IGD1, Inhibitor of glycogen debranching 1, Saccharomyces cerevisiae [P43598]

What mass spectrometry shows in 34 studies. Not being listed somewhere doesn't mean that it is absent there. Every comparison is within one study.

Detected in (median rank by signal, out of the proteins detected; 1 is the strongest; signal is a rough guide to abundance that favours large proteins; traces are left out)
  colonies — #480 of 2500 (1 study)
  meiotic cells — #1100 of 2600 (1 study)
  cultured cells — #1300 of 3500 (24 studies, middle half 1000 to 2100)

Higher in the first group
  tunicamycin (4 h) vs untreated [wild-type Saccharomyces cerevisiae cells grown in SCD medium]: quantified only in WT tunicamycin 4 h (n=4)
  tunicamycin (4 h) vs untreated, in rpn4 deletion cells [wild-type Saccharomyces cerevisiae cells grown in SCD medium]: quantified only in rpn4 tunicamycin 4 h (n=4)
  42 °C for 30 min vs 25 °C [Saccharomyces cerevisiae cultures (total lysate)]: quantified only in 42 °C (n=3)
  5 h vs 0 h in sporulation medium [diploid SK1 budding yeast cells]: 1.5-fold (n=3)
  nocodazole mitotic arrest (90 min) vs early S-phase (30 min) after release from G1 [W303 Saccharomyces cerevisiae cells synchronized in G1 with alpha factor and released]: 1.4-fold (n=3)
  2 h glycerol at 37°C vs glucose, wild type [Saccharomyces cerevisiae BY4741 cells]: 7.9-fold (n=4)
  oleate vs glucose as carbon source [whole cells of Saccharomyces cerevisiae strain BY4741]: 1.6-fold (n=4)
  glucose starvation in SC medium for 20 h vs exponential growth in glucose medium [haploid Saccharomyces cerevisiae cells grown in SCD medium]: 3.6-fold (n=4)
  prior heat shock vs no heat shock, 1 h glucose starvation [haploid Saccharomyces cerevisiae cells grown in SCD medium]: 5.5-fold (n=4)
  prior heat shock vs no heat shock, 20 h glucose starvation [haploid Saccharomyces cerevisiae cells grown in SCD medium]: 3.1-fold (n=4)
  prior heat shock vs no heat shock, 1 h glucose starvation with antimycin A [haploid Saccharomyces cerevisiae cells grown in SCD medium]: 2.6-fold (n=4)
  prior heat shock vs no heat shock, 20 h glucose starvation with antimycin A [haploid Saccharomyces cerevisiae cells grown in SCD medium]: 3-fold (n=4)
  37 °C vs 23 °C in wild type [mitochondria isolated from Saccharomyces cerevisiae YPH499 cells]: 2.5-fold (n=4)

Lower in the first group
  30 min recovery vs YPE growth, wild type [Saccharomyces cerevisiae cells]: 1.5-fold (n=3)
  2 h recovery vs YPE growth, wild type [Saccharomyces cerevisiae cells]: 3-fold (n=3)
  antimycin A vs no antimycin A, 20 h glucose starvation [haploid Saccharomyces cerevisiae cells grown in SCD medium]: 5.3-fold (n=4)

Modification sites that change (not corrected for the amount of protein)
  S14 phosphorylation (P43598): PKA inhibitor vs untreated, in exponential growth [Saccharomyces cerevisiae cells grown in SD medium]: 2.6-fold higher (n=3)
  S14 phosphorylation (P43598): PKA inhibitor vs untreated, under heat shock [Saccharomyces cerevisiae cells grown in SD medium]: 5.3-fold higher (n=3)
  S175 phosphorylation (P43598): 8 days of starvation vs exponential growth, both untreated [Saccharomyces cerevisiae cells grown in SD medium]: quantified only in day 8 untreated (n=3)
  S175 phosphorylation (P43598): starvation vs exponential growth [Saccharomyces cerevisiae BY4741 cells]: 17-fold higher (n=2)
  S64 phosphorylation (P43598): nocodazole mitotic arrest (90 min) vs early S-phase (30 min) after release from G1 [W303 Saccharomyces cerevisiae cells synchronized in G1 with alpha factor and released]: 1.4-fold higher (n=3)
  S64 phosphorylation (P43598): 8 days of starvation vs exponential growth, both untreated [Saccharomyces cerevisiae cells grown in SD medium]: 15-fold higher (n=3)
  S64 phosphorylation (P43598): starvation vs exponential growth [Saccharomyces cerevisiae BY4741 cells]: 15-fold higher (n=2)
  S83 phosphorylation (P43598): nocodazole mitotic arrest (90 min) vs early S-phase (30 min) after release from G1 [W303 Saccharomyces cerevisiae cells synchronized in G1 with alpha factor and released]: 1.5-fold higher (n=3)
  S83 phosphorylation (P43598): PKA inhibitor vs untreated, under heat shock [Saccharomyces cerevisiae cells grown in SD medium]: 3.8-fold higher (n=3)
  S83 phosphorylation (P43598): 8 days of starvation vs exponential growth, both untreated [Saccharomyces cerevisiae cells grown in SD medium]: 15-fold higher (n=3)
  S83 phosphorylation (P43598): heat shock vs exponential growth, both untreated [Saccharomyces cerevisiae cells grown in SD medium]: 2.5-fold higher (n=3)
  S83 phosphorylation (P43598): starvation vs exponential growth [Saccharomyces cerevisiae BY4741 cells]: 15-fold higher (n=2)
  S95 phosphorylation (P43598): rapamycin for 1 h vs untreated, in npr1 deletion cells [Saccharomyces cerevisiae cells grown in synthetic dextrose complete medium]: 1.8-fold higher (n=3)
  S95 phosphorylation (P43598): 8 days of starvation vs exponential growth, both untreated [Saccharomyces cerevisiae cells grown in SD medium]: 6-fold higher (n=3)
  S95 phosphorylation (P43598): starvation vs exponential growth [Saccharomyces cerevisiae BY4741 cells]: 8-fold higher (n=2)
  S96 phosphorylation (P43598): rapamycin for 1 h vs untreated, in npr1 deletion cells [Saccharomyces cerevisiae cells grown in synthetic dextrose complete medium]: 1.5-fold higher (n=3)
  S96 phosphorylation (P43598): starvation vs exponential growth [Saccharomyces cerevisiae BY4741 cells]: 20-fold higher (n=2)
  T8 phosphorylation (P43598): rim15 deletion vs wild type, both treated with rapamycin for 1 h [Saccharomyces cerevisiae cells grown in synthetic dextrose complete medium]: 3.1-fold lower (n=3)
  T8 phosphorylation (P43598): nitrogen starvation vs exponential growth, wild type [Saccharomyces cerevisiae wild-type cells grown in synthetic dextrose complete medium]: 2.3-fold lower (n=6)